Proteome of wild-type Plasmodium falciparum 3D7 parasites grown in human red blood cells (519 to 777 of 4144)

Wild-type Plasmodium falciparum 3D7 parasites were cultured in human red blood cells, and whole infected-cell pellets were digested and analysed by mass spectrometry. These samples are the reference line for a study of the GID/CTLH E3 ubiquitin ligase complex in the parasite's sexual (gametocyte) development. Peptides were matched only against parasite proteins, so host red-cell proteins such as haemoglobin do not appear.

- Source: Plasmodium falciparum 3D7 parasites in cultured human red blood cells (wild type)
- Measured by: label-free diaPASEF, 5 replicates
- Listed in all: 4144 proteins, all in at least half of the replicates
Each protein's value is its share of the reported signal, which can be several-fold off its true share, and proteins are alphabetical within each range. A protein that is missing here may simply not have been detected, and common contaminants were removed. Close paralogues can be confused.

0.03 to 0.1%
{"Symbol": "Adss", "Protein": "Adenylosuccinate synthetase"}
{"Symbol": "ATP4", "Protein": "P-type sodium-transporting ATPase4"}
{"Symbol": "CBP1", "Protein": "CX3CL1-binding protein 1"}
{"Symbol": "CDPK1", "Protein": "Calcium-dependent protein kinase 1"}
{"Symbol": "CLAG3.1", "Protein": "Cytoadherence-linked asexual protein 3.1"}
{"Symbol": "CRT", "Protein": "Chloroquine resistance transporter"}
{"Symbol": "FP3", "Protein": "Falcipain-3"}
{"Symbol": "GluPho", "Protein": "Bifunctional glucose-6-phosphate 1-dehydrogenase/6-phosphogluconolactonase"}
{"Symbol": "GR", "Protein": "Glutathione reductase"}
{"Symbol": "MAL7P1.110", "Protein": "Inosine triphosphate pyrophosphatase"}
{"Symbol": "MSP9", "Protein": "Merozoite surface protein 9"}
{"Symbol": "MyoA", "Protein": "Myosin-A"}
{"Symbol": "NT1", "Protein": "Nucleoside transporter 1"}
{"Symbol": "PF07_0047", "Protein": "Putative cell division cycle ATPase"}
{"Symbol": "PF3D7_0106100", "Protein": "V-type proton ATPase subunit C"}
{"Symbol": "PF3D7_0106800", "Protein": "Ras-related protein Rab-5C"}
{"Symbol": "PF3D7_0107000.1", "Protein": "Centrin-1"}
{"Symbol": "PF3D7_0107400", "Protein": "ATP synthase-associated protein, putative"}
{"Symbol": "PF3D7_0109400", "Protein": "Tubulin-specific chaperone A"}
{"Symbol": "PF3D7_0109800", "Protein": "Phenylalanine--tRNA ligase"}
{"Symbol": "PF3D7_0111500", "Protein": "UMP-CMP kinase, putative"}
{"Symbol": "PF3D7_0114000", "Protein": "Exported protein family 1"}
{"Symbol": "PF3D7_0114100", "Protein": "Pfmc-2TM Maurer's cleft two transmembrane protein"}
{"Symbol": "PF3D7_0204900", "Protein": "2-methoxy-6-polyprenyl-1,4-benzoquinol methylase, mitochondrial"}
{"Symbol": "PF3D7_0210900", "Protein": "Uncharacterized protein"}
{"Symbol": "PF3D7_0217800", "Protein": "40S ribosomal protein S26"}
{"Symbol": "PF3D7_0305700", "Protein": "Ubiquitin-conjugating enzyme E2, putative"}
{"Symbol": "PF3D7_0306200", "Protein": "Activator of Hsp90 ATPase"}
{"Symbol": "PF3D7_0306400", "Protein": "Glycerol-3-phosphate dehydrogenase"}
{"Symbol": "PF3D7_0306500", "Protein": "Cytochrome c oxidase subunit ApiCOX35, putative"}
{"Symbol": "PF3D7_0309500", "Protein": "Asparagine synthase (glutamine-hydrolyzing)"}
{"Symbol": "PF3D7_0310600.1", "Protein": "Eukaryotic translation initiation factor 3 subunit K"}
{"Symbol": "PF3D7_0312300", "Protein": "26S proteasome regulatory subunit RPN12, putative"}
{"Symbol": "PF3D7_0317000", "Protein": "Proteasome subunit alpha type-3, putative"}
{"Symbol": "PF3D7_0317700", "Protein": "CPSF (Cleavage and polyadenylation specific factor), subunit A, putative"}
{"Symbol": "PF3D7_0319900", "Protein": "Uncharacterized protein"}
{"Symbol": "PF3D7_0401800", "Protein": "PRESAN domain-containing protein"}
{"Symbol": "PF3D7_0405400", "Protein": "Pre-mRNA-processing-splicing factor 8, putative"}
{"Symbol": "PF3D7_0406400", "Protein": "Cytosolic glyoxalase II"}
{"Symbol": "PF3D7_0406500", "Protein": "NYN domain-containing protein, putative"}
{"Symbol": "PF3D7_0413500", "Protein": "Phosphoglucomutase-2"}
{"Symbol": "PF3D7_0413700", "Protein": "Lysine decarboxylase-like protein, putative"}
{"Symbol": "PF3D7_0413900", "Protein": "Ubiquitin carboxyl-terminal hydrolase"}
{"Symbol": "PF3D7_0416500", "Protein": "Repressor of RNA polymerase III transcription MAF1"}
{"Symbol": "PF3D7_0417500.1", "Protein": "Memo-like protein"}
{"Symbol": "PF3D7_0419800", "Protein": "60S ribosomal protein L7ae/L30e, putative"}
{"Symbol": "PF3D7_0422500", "Protein": "Pre-mRNA-splicing helicase BRR2, putative"}
{"Symbol": "PF3D7_0501000", "Protein": "Uncharacterized protein"}
{"Symbol": "PF3D7_0503300", "Protein": "Serine/arginine-rich splicing factor 12"}
{"Symbol": "PF3D7_0505700", "Protein": "Uncharacterized protein"}
{"Symbol": "PF3D7_0506900", "Protein": "RHOMBOID-like protein"}
{"Symbol": "PF3D7_0507600", "Protein": "Protein CAF40, putative"}
{"Symbol": "PF3D7_0510300", "Protein": "Stripes inner membrane complex protein, putative"}
{"Symbol": "PF3D7_0512700", "Protein": "Orotate phosphoribosyltransferase"}
{"Symbol": "PF3D7_0516700", "Protein": "Ubiquitin carboxyl-terminal hydrolase 2, putative"}
{"Symbol": "PF3D7_0520300", "Protein": "U6 snRNA-associated Sm-like protein LSm2"}
{"Symbol": "PF3D7_0521700", "Protein": "ATP-dependent RNA helicase DDX1, putative"}
{"Symbol": "PF3D7_0522100", "Protein": "Uncharacterized protein"}
{"Symbol": "PF3D7_0528100", "Protein": "AP complex subunit beta"}
{"Symbol": "PF3D7_0602200", "Protein": "MYND-type zinc finger protein, putative"}
{"Symbol": "PF3D7_0603100", "Protein": "RNA-binding protein, putative"}
{"Symbol": "PF3D7_0605100", "Protein": "RNA-binding protein, putative"}
{"Symbol": "PF3D7_0606700", "Protein": "Coatomer alpha subunit, putative"}
{"Symbol": "PF3D7_0606900", "Protein": "Glutaredoxin-like protein"}
{"Symbol": "PF3D7_0607000", "Protein": "Translation initiation factor IF-2, putative"}
{"Symbol": "PF3D7_0610900", "Protein": "Transcription elongation factor SPT5, putative"}
{"Symbol": "PF3D7_0611300", "Protein": "ATP synthase-associated protein, putative"}
{"Symbol": "PF3D7_0612100", "Protein": "Eukaryotic translation initiation factor 3 subunit L"}
{"Symbol": "PF3D7_0616000", "Protein": "Pyridoxal kinase"}
{"Symbol": "PF3D7_0621100", "Protein": "Uncharacterized protein"}
{"Symbol": "PF3D7_0622600", "Protein": "Cytochrome b-c1 complex subunit 9, putative"}
{"Symbol": "PF3D7_0622800", "Protein": "Leucyl-tRNA synthetase"}
{"Symbol": "PF3D7_0623100", "Protein": "Nuclear polyadenylated RNA-binding protein NAB2, putative"}
{"Symbol": "PF3D7_0627800", "Protein": "Acetyl-CoA synthetase, putative"}
{"Symbol": "PF3D7_0706500", "Protein": "Uncharacterized protein"}
{"Symbol": "PF3D7_0708000", "Protein": "Tubulin-folding cofactor E"}
{"Symbol": "PF3D7_0709300", "Protein": "Mediator of RNA polymerase II transcription subunit 14"}
{"Symbol": "PF3D7_0709700", "Protein": "Prodrug activation and resistance esterase"}
{"Symbol": "PF3D7_0710600", "Protein": "60S ribosomal protein L34"}
{"Symbol": "PF3D7_0714200", "Protein": "Uncharacterized protein"}
{"Symbol": "PF3D7_0716000", "Protein": "RNA-binding protein, putative"}
{"Symbol": "PF3D7_0719600", "Protein": "60S ribosomal protein L11a, putative"}
{"Symbol": "PF3D7_0721100", "Protein": "Uncharacterized protein"}
{"Symbol": "PF3D7_0721400", "Protein": "Rhoptry protein, putative"}
{"Symbol": "PF3D7_0731800", "Protein": "Alpha/beta hydrolase, putative"}
{"Symbol": "PF3D7_0801800", "Protein": "Mannose-6-phosphate isomerase"}
{"Symbol": "PF3D7_0807900", "Protein": "Tyrosine--tRNA ligase"}
{"Symbol": "PF3D7_0809700", "Protein": "RuvB-like helicase"}
{"Symbol": "PF3D7_0811200", "Protein": "ER membrane protein complex subunit 1"}
{"Symbol": "PF3D7_0812500", "Protein": "Peptidylprolyl isomerase"}
{"Symbol": "PF3D7_0816400", "Protein": "EF-hand calcium-binding domain-containing protein, putative"}
{"Symbol": "PF3D7_0817500", "Protein": "Histidine triad nucleotide-binding protein 1"}
{"Symbol": "PF3D7_0820700", "Protein": "Oxoglutarate dehydrogenase (succinyl-transferring)"}
{"Symbol": "PF3D7_0823900", "Protein": "Dicarboxylate/tricarboxylate carrier"}
{"Symbol": "PF3D7_0831400", "Protein": "Plasmodium RESA N-terminal domain-containing protein"}
{"Symbol": "PF3D7_0903200", "Protein": "Ras-related protein RAB7"}
{"Symbol": "PF3D7_0904000", "Protein": "GTPase-activating protein, putative"}
{"Symbol": "PF3D7_0907600", "Protein": "Translation initiation factor SUI1, putative"}
{"Symbol": "PF3D7_0912500", "Protein": "SAP domain-containing protein, putative"}
{"Symbol": "PF3D7_0912900", "Protein": "26S proteasome regulatory subunit RPN8, putative"}
{"Symbol": "PF3D7_0914400", "Protein": "At4g15545-like C-terminal domain-containing protein"}
{"Symbol": "PF3D7_0918300", "Protein": "Eukaryotic translation initiation factor 3 subunit F, putative"}
{"Symbol": "PF3D7_0918900", "Protein": "Gamma-ECS"}
{"Symbol": "PF3D7_0921000.1", "Protein": "Ubiquitin-conjugating enzyme E2, putative"}
{"Symbol": "PF3D7_0927100", "Protein": "Uncharacterized protein"}
{"Symbol": "PF3D7_0927800", "Protein": "Cytochrome c oxidase subunit 5B, putative"}
{"Symbol": "PF3D7_0931800", "Protein": "Proteasome subunit beta type-6, putative"}
{"Symbol": "PF3D7_0932800", "Protein": "Importin alpha re-exporter, putative"}
{"Symbol": "PF3D7_0933200", "Protein": "Calcyclin-binding protein, putative"}
{"Symbol": "PF3D7_0935800", "Protein": "Cytoadherence linked asexual protein 9"}
{"Symbol": "PF3D7_1003800", "Protein": "U5 small nuclear ribonucleoprotein component, putative"}
{"Symbol": "PF3D7_1010700", "Protein": "Dolichyl-phosphate-mannose--protein mannosyltransferase, putative"}
{"Symbol": "PF3D7_1011700", "Protein": "UV excision repair protein RAD23"}
{"Symbol": "PF3D7_1015200.1", "Protein": "Cysteinyl-tRNA synthetase"}
{"Symbol": "PF3D7_1017900", "Protein": "26S proteasome regulatory subunit p55, putative"}
{"Symbol": "PF3D7_1019000", "Protein": "Eukaryotic translation initiation factor 2A"}
{"Symbol": "PF3D7_1021900", "Protein": "PHAX domain-containing protein, putative"}
{"Symbol": "PF3D7_1025000", "Protein": "EF-hand calcium-binding domain-containing protein, putative"}
{"Symbol": "PF3D7_1032800", "Protein": "Protein phosphatase 1 regulatory subunit 22"}
{"Symbol": "PF3D7_1036900", "Protein": "Uncharacterized protein"}
{"Symbol": "PF3D7_1038000.1", "Protein": "Antigen UB05"}
{"Symbol": "PF3D7_1039700", "Protein": "Pfmc-2TM Maurer's cleft two transmembrane protein"}
{"Symbol": "PF3D7_1104000", "Protein": "Phenylalanyl-tRNA synthetase beta subunit"}
{"Symbol": "PF3D7_1104100", "Protein": "Syntaxin, Qa-SNARE family"}
{"Symbol": "PF3D7_1109900", "Protein": "60S ribosomal protein L36"}
{"Symbol": "PF3D7_1110700", "Protein": "Actin-like protein, putative"}
{"Symbol": "PF3D7_1111100", "Protein": "Replication factor C subunit 5, putative"}
{"Symbol": "PF3D7_1116400", "Protein": "Guanine nucleotide-exchange factor SEC12"}
{"Symbol": "PF3D7_1118500", "Protein": "Nucleolar protein 56, putative"}
{"Symbol": "PF3D7_1121700", "Protein": "Protein GCN20"}
{"Symbol": "PF3D7_1123400", "Protein": "Translation elongation factor EF-1, subunit alpha, putative"}
{"Symbol": "PF3D7_1123500", "Protein": "Golgi protein 2"}
{"Symbol": "PF3D7_1125100", "Protein": "ATP synthase F0 subunit b-like protein, putative"}
{"Symbol": "PF3D7_1125500", "Protein": "Small nuclear ribonucleoprotein Sm D1"}
{"Symbol": "PF3D7_1127000", "Protein": "Protein phosphatase, putative"}
{"Symbol": "PF3D7_1128200", "Protein": "Multiprotein-bridging factor 1, putative"}
{"Symbol": "PF3D7_1128400", "Protein": "Bifunctional farnesyl/geranylgeranyl diphosphate synthase"}
{"Symbol": "PF3D7_1136300", "Protein": "Tudor staphylococcal nuclease"}
{"Symbol": "PF3D7_1137300", "Protein": "CLPTM1 domain-containing protein, putative"}
{"Symbol": "PF3D7_1140200", "Protein": "Histone chaperone domain-containing protein"}
{"Symbol": "PF3D7_1142800", "Protein": "ATP synthase-associated protein, putative"}
{"Symbol": "PF3D7_1143000", "Protein": "Alpha/beta hydrolase, putative"}
{"Symbol": "PF3D7_1144000", "Protein": "40S ribosomal protein S21"}
{"Symbol": "PF3D7_1144500", "Protein": "SUMO-activating enzyme subunit 1"}
{"Symbol": "PF3D7_1148700", "Protein": "PRESAN domain-containing protein"}
{"Symbol": "PF3D7_1149000", "Protein": "Antigen 332, DBL-like protein"}
{"Symbol": "PF3D7_1201500", "Protein": "GPN-loop GTPase 1"}
{"Symbol": "PF3D7_1202900", "Protein": "High mobility group protein B1"}
{"Symbol": "PF3D7_1203900", "Protein": "Ubiquitin-conjugating enzyme E2"}
{"Symbol": "PF3D7_1208300", "Protein": "Acyl carrier protein, mitochondrial, putative"}
{"Symbol": "PF3D7_1210600", "Protein": "Kelch domain-containing protein"}
{"Symbol": "PF3D7_1212700", "Protein": "Eukaryotic translation initiation factor 3 subunit A"}
{"Symbol": "PF3D7_1215900", "Protein": "Serpentine receptor, putative"}
{"Symbol": "PF3D7_1216900", "Protein": "DNA-binding chaperone, putative"}
{"Symbol": "PF3D7_1217900", "Protein": "PPPDE peptidase domain-containing protein, putative"}
{"Symbol": "PF3D7_1218500", "Protein": "Dynamin-like protein, putative"}
{"Symbol": "PF3D7_1224500", "Protein": "Histone chaperone ASF1, putative"}
{"Symbol": "PF3D7_1227700", "Protein": "Uncharacterized protein"}
{"Symbol": "PF3D7_1232200", "Protein": "Dihydrolipoyl dehydrogenase"}
{"Symbol": "PF3D7_1232300", "Protein": "Cytochrome b5, putative"}
{"Symbol": "PF3D7_1234800", "Protein": "Splicing factor 3B subunit 3, putative"}
{"Symbol": "PF3D7_1246800", "Protein": "Signal recognition particle receptor subunit beta"}
{"Symbol": "PF3D7_1303200.1", "Protein": "SNARE protein, putative"}
{"Symbol": "PF3D7_1304100", "Protein": "DNA ligase"}
{"Symbol": "PF3D7_1310000", "Protein": "ATP synthase subunit O, mitochondrial, putative"}
{"Symbol": "PF3D7_1310500", "Protein": "ER membrane protein complex subunit 7, putative"}
{"Symbol": "PF3D7_1310700", "Protein": "RNA-binding protein, putative"}
{"Symbol": "PF3D7_1311100", "Protein": "Meiosis-specific nuclear structural protein 1"}
{"Symbol": "PF3D7_1311300", "Protein": "ATP synthase subunit gamma"}
{"Symbol": "PF3D7_1312900", "Protein": "Eukaryotic translation initation factor 4 gamma"}
{"Symbol": "PF3D7_1321700", "Protein": "Splicing factor 1"}
{"Symbol": "PF3D7_1329100", "Protein": "Myosin F, putative"}
{"Symbol": "PF3D7_1330800", "Protein": "RNA-binding protein, putative"}
{"Symbol": "PF3D7_1332900", "Protein": "Isoleucyl-tRNA synthetase"}
{"Symbol": "PF3D7_1333200", "Protein": "Ubiquitin-activating enzyme"}
{"Symbol": "PF3D7_1336900", "Protein": "Tryptophanyl-tRNA synthetase"}
{"Symbol": "PF3D7_1341900", "Protein": "V-type proton ATPase subunit D, putative"}
{"Symbol": "PF3D7_1345600", "Protein": "Inner membrane complex protein"}
{"Symbol": "PF3D7_1356300", "Protein": "E2 ubiquitin-conjugating enzyme"}
{"Symbol": "PF3D7_1360200", "Protein": "ER membrane protein complex subunit 3"}
{"Symbol": "PF3D7_1361600", "Protein": "Fe-S assembly protein IscX, putative"}
{"Symbol": "PF3D7_1361800", "Protein": "Glideosome-associated connector"}
{"Symbol": "PF3D7_1365500", "Protein": "Aminomethyltransferase, mitochondrial, putative"}
{"Symbol": "PF3D7_1365700", "Protein": "SNARE associated Golgi protein, putative"}
{"Symbol": "PF3D7_1368100", "Protein": "26S proteasome regulatory subunit RPN11"}
{"Symbol": "PF3D7_1368200", "Protein": "ABC transporter E family member 1, putative"}
{"Symbol": "PF3D7_1401600", "Protein": "PRESAN domain-containing protein"}
{"Symbol": "PF3D7_1402300", "Protein": "26S proteasome regulatory subunit RPN6"}
{"Symbol": "PF3D7_1404100", "Protein": "Cytochrome c, putative"}
{"Symbol": "PF3D7_1404900", "Protein": "Uncharacterized protein"}
{"Symbol": "PF3D7_1406700", "Protein": "Vacuolar protein sorting-associated protein 29"}
{"Symbol": "PF3D7_1410000", "Protein": "ER membrane protein complex subunit 2"}
{"Symbol": "PF3D7_1410700", "Protein": "Uncharacterized protein"}
{"Symbol": "PF3D7_1414800", "Protein": "Small nuclear ribonucleoprotein-associated protein B, putative"}
{"Symbol": "PF3D7_1415400", "Protein": "Btz domain-containing protein"}
{"Symbol": "PF3D7_1420400", "Protein": "Diadenosine tetraphosphate synthetase"}
{"Symbol": "PF3D7_1423700", "Protein": "NTF2 domain-containing protein"}
{"Symbol": "PF3D7_1426500", "Protein": "ABC transporter G family member 2"}
{"Symbol": "PF3D7_1430100", "Protein": "Serine/threonine-protein phosphatase 2A activator"}
{"Symbol": "PF3D7_1434600", "Protein": "Methionine aminopeptidase 2"}
{"Symbol": "PF3D7_1437200", "Protein": "Ribonucleoside-diphosphate reductase"}
{"Symbol": "PF3D7_1438000", "Protein": "Eukaryotic translation initiation factor 2A"}
{"Symbol": "PF3D7_1438100", "Protein": "Translocation protein SEC62"}
{"Symbol": "PF3D7_1439600", "Protein": "Cytochrome c oxidase subunit ApiCOX26, putative"}
{"Symbol": "PF3D7_1445700", "Protein": "Uncharacterized protein"}
{"Symbol": "PF3D7_1446600", "Protein": "Centrin-2"}
{"Symbol": "PF3D7_1449500", "Protein": "AP2 domain transcription factor AP2-O5, putative"}
{"Symbol": "PF3D7_1450500", "Protein": "Uncharacterized protein"}
{"Symbol": "PF3D7_1456700", "Protein": "Armadillo repeat protein"}
{"Symbol": "PF3D7_1457000", "Protein": "Signal peptide peptidase"}
{"Symbol": "PF3D7_1459600", "Protein": "ENTH domain-containing protein"}
{"Symbol": "PF3D7_1460100", "Protein": "FYVE and coiled-coil domain-containing protein"}
{"Symbol": "PF3D7_1462700", "Protein": "Cytochrome c1, putative"}
{"Symbol": "PF3D7_1463200", "Protein": "Replication factor C subunit 3, putative"}
{"Symbol": "PF3D7_1463500", "Protein": "Fam-a protein"}
{"Symbol": "PF3D7_1466700", "Protein": "60S ribosome subunit biogenesis protein NIP7 homolog"}
{"Symbol": "PF3D7_1467600", "Protein": "Uncharacterized protein"}
{"Symbol": "PF3D7_1468100", "Protein": "Kelch domain-containing protein, putative"}
{"Symbol": "PF3D7_1468800", "Protein": "Splicing factor U2AF large subunit, putative"}
{"Symbol": "PF3D7_1468900", "Protein": "Zinc finger protein, putative"}
{"Symbol": "PF3D7_1472200", "Protein": "Histone deacetylase, putative"}
{"Symbol": "PF3D7_1473100", "Protein": "GTPase-activating protein, putative"}
{"Symbol": "PF3D7_1474000", "Protein": "Uncharacterized protein"}
{"Symbol": "PF3D7_1474600", "Protein": "Vacuole membrane protein 1, putative"}
{"Symbol": "PF3D7_1477300", "Protein": "PRESAN domain-containing protein"}
{"Symbol": "PFD0685c", "Protein": "Structural maintenance of chromosomes protein 3 homolog"}
{"Symbol": "SERA5", "Protein": "Serine-repeat antigen protein 5"}
{"Symbol": "SEY1", "Protein": "Protein SEY1 homolog"}
{"Symbol": "SPC25", "Protein": "Signal peptidase complex subunit 2"}
{"Symbol": "UCH54", "Protein": "Ubiquitin carboxyl-terminal hydrolase UCH54"}

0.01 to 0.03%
{"Symbol": "GST", "Protein": "Glutathione S-transferase"}
{"Symbol": "MAL13P1.96", "Protein": "Structural maintenance of chromosomes protein 2"}
{"Symbol": "PF14_0366", "Protein": "DNA primase small subunit"}
{"Symbol": "PF3D7_0208800", "Protein": "ER membrane protein complex subunit 10"}
{"Symbol": "PF3D7_0310500", "Protein": "ATP-dependent RNA helicase DHX57, putative"}
{"Symbol": "PF3D7_0316700", "Protein": "Protein YOP1, putative"}
{"Symbol": "PF3D7_0508300", "Protein": "Triose phosphate transporter"}
{"Symbol": "PF3D7_0513800", "Protein": "Ras-related protein Rab-1A"}
{"Symbol": "PF3D7_0520600", "Protein": "Bis(5'-nucleosyl)-tetraphosphatase [asymmetrical]"}
{"Symbol": "PF3D7_0532400", "Protein": "Lysine-rich membrane-associated PHISTb protein"}
{"Symbol": "PF3D7_0621900", "Protein": "Signal recognition particle subunit SRP68, putative"}
{"Symbol": "PF3D7_0629100", "Protein": "Nicotinate phosphoribosyltransferase"}
{"Symbol": "PF3D7_0821800", "Protein": "Protein transport protein Sec61 subunit beta"}
{"Symbol": "PF3D7_0907700", "Protein": "Proteasome activator 28 subunit beta, putative"}
{"Symbol": "PF3D7_0927200", "Protein": "Zinc finger protein, putative"}
{"Symbol": "PF3D7_1007900", "Protein": "Eukaryotic translation initiation factor 3 subunit D"}
{"Symbol": "PF3D7_1032100", "Protein": "mRNA-decapping enzyme subunit 1, putative"}
{"Symbol": "PF3D7_1106000", "Protein": "RuvB-like helicase"}
{"Symbol": "PF3D7_1129200", "Protein": "26S proteasome regulatory subunit RPN7, putative"}
{"Symbol": "PF3D7_1137400", "Protein": "UVB-resistance protein UVR8 homologue"}
{"Symbol": "PF3D7_1140100", "Protein": "V-type proton ATPase subunit F"}
{"Symbol": "PF3D7_1145100", "Protein": "Coatomer subunit gamma"}
{"Symbol": "PF3D7_1314500", "Protein": "Transmembrane emp24 domain-containing protein, putative"}
{"Symbol": "PF3D7_1351100", "Protein": "Uncharacterized protein"}
{"Symbol": "PF3D7_1363400", "Protein": "Polyubiquitin binding protein, putative"}
{"Symbol": "PF3D7_1415300", "Protein": "RNA-binding protein Nova-1, putative"}
{"Symbol": "PF3D7_1429800", "Protein": "Coatomer subunit beta, putative"}
{"Symbol": "PF3D7_1477700", "Protein": "PRESAN domain-containing protein"}
{"Symbol": "RTCB", "Protein": "RNA-splicing ligase RtcB homolog"}